# Caenorhabditis elegans Deoxyhypusine hydroxylase (dohh-1)

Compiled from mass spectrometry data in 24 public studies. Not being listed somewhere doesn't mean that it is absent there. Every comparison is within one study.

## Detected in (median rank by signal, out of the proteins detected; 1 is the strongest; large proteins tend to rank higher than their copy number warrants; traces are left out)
• embryo — #620 of 1900 (1 study)
• L4 larva — #1500 of 6000 (1 study)
• young adult — #1500 of 5200 (2 studies, 1100 to 1800)
• larva — #1200 of 3300 (1 study)
• adult worm — #1000 of 2100 (1 study)
• whole animal — #1600 of 4700 (4 studies, 770 to 3300)
• whole body — #1800 of 5100 (7 studies, 710 to 2200)
• whole organism — #1600 of 4100 (6 studies, 800 to 2200)
• dauer larva — #1500 of 3100 (1 study)
• gravid adult — #1600 of 3400 (1 study)

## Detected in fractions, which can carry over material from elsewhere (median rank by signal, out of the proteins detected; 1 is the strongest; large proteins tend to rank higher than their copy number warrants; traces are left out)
• whole-animal lysate, soluble fraction — #1000 of 4000 (1 study)

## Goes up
• tif-1A RNAi vs control RNAi at adult day 12 [whole adult Caenorhabditis elegans worms fed E. coli HT115]: 1.9-fold (n=5)
• ncl-1 RNAi vs control RNAi at adult day 6 [whole adult Caenorhabditis elegans worms fed E. coli HT115]: 1.7-fold (n=5)
• ncl-1 RNAi vs control RNAi at adult day 12 [whole adult Caenorhabditis elegans worms fed E. coli HT115]: 1.8-fold (n=5)

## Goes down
• added Hsp17 vs no added chaperone [soluble fraction of lysate from non-synchronized hsp-17 deletion Caenorhabditis elegans heated at 37 °C]: 1.7-fold (n=4)
• daf-2(e1370) vs wild type, both at day 15 of adulthood [whole adult C. elegans worms]: 1.5-fold (n=4)
• adult day 12 vs adult day 2, both control RNAi [whole adult Caenorhabditis elegans worms fed E. coli HT115]: 1.5-fold (n=5)

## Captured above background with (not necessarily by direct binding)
• Sip1 pull-down vs pre-immune serum control, at 37 °C [antiserum co-immunoprecipitations from lysate of mixed-stage Caenorhabditis elegans worms]: quantified only in Sip1 37 °C (n=3)
• Hsp16.2 pull-down vs pre-immune serum control, at 37 °C [antiserum co-immunoprecipitations from lysate of mixed-stage Caenorhabditis elegans worms]: quantified only in Hsp16.2 37 °C (n=3)